Title: cfim-2 (Cleavage Factor IM (CFIm) homolog) in Caenorhabditis elegans [C1P629]

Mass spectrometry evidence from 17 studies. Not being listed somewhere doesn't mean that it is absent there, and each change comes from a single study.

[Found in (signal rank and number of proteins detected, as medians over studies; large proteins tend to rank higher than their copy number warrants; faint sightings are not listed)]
gonad; #1400 of 2500 (1 study)
whole organism; #1800 of 4100 (6 studies, 670 to 2300)
young adult; #2100 of 5200 (2 studies, 1200 to 3000)
whole animal; #2200 of 5000 (3 studies, 2000 to 2400)
whole body; #2700 of 5100 (3 studies, 1400 to 2800)

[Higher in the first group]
day 6 vs day 0, wild type, in insoluble protein aggregates from Caenorhabditis elegans: 2.6x (n=3)

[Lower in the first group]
added Sip1 vs no added chaperone, in insoluble fraction of lysate from non-synchronized hsp-17 deletion Caenorhabditis elegans heated at 37 °C: 2.7x (n=4)

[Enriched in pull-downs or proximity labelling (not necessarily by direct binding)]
UV-crosslinked vs non-crosslinked oligo(dT) capture, wild type, in oligo(dT) pull-downs from young adult wild-type Caenorhabditis elegans worms: 31x (n=2)
UV-crosslinked vs non-crosslinked oligo(dT) capture, vhl-1(ok161) mutant, in oligo(dT) pull-downs from young adult vhl-1(ok161) mutant Caenorhabditis elegans worms: 17x (n=2)

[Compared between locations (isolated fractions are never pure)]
gonad vs intestine, tissue pooled from five worms, in Caenorhabditis elegans: 4.7x higher (n=4)